Atlantic salmon hypothalamus after warm (18 °C) versus control (14 °C) water

Post-smolt Atlantic salmon were held in seawater either at a control temperature (15 °C, then 14 °C) or warmed gradually to 19 °C. At 19 °C some fish died, so the warm group was lowered to 18 °C and sampled at ten weeks. The warm fish are therefore survivors recovering from a near-lethal challenge and adjusting to 18 °C, rather than a simple chronic-warming group. Serpin H1 (HSP47) is a collagen-specific chaperone often used as a marker of thermal stress in salmon.

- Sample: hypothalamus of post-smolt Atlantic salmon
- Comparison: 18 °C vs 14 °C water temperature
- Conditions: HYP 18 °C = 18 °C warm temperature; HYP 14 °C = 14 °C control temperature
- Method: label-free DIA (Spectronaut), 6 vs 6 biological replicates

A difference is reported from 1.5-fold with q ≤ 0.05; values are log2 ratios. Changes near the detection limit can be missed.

Of 9770 proteins compared, 2 were higher and 2 lower in “HYP 18 °C” than in “HYP 14 °C”.

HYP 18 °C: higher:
- LOC106581278 – Serpin H1-like  +3.1, q=0.001
- LOC106563878 – Tripartite motif-containing protein 3-like  +1.0, q=0.004

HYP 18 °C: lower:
- SPHM – N-sulphoglucosamine sulphohydrolase  -3.1, q=0.004
- zcchc17 – Nucleolar protein of 40 kDa  -1.3, q=0.04

Very few proteins differ. The clearest is a strong rise in a serpin H1-like protein, a collagen chaperone linked to thermal stress in salmonids. N-sulphoglucosamine sulphohydrolase, a lysosomal enzyme that degrades heparan sulfate, is markedly lower in warm fish.